Danio rerio rpe (Ribulose-phosphate 3-epimerase) [Q6PBW9]

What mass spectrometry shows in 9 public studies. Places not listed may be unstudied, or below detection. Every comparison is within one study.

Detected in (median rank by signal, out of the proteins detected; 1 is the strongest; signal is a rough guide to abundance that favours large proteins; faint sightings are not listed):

• endothelial cells — rank 540 of 2000 (1 study)
• liver — rank 880 of 5200 (1 study)
• larval trunk — rank 1300 of 5700 (1 study)
• sperm — rank 1400 of 4700 (1 study)
• testis — rank 700 of 1100 (1 study)
• embryo — rank 1400 of 3800 (1 study)
• atrium — rank 2200 of 5300 (1 study)
• eye — rank 1600 of 2700 (1 study)
• ventricle — rank 2400 of 5000 (1 study)
• PAC2 cells — rank 3200 of 6400 (1 study)

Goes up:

• day 28 (late stationary phase) vs day 4 (early exponential phase), in zebrafish PAC2 embryonic cell line cultured cells: 1.8x (n=3)
• day 18 (early stationary phase) vs day 7 (mid-exponential phase), in zebrafish PAC2 embryonic cell line cultured cells: 1.9x (n=3)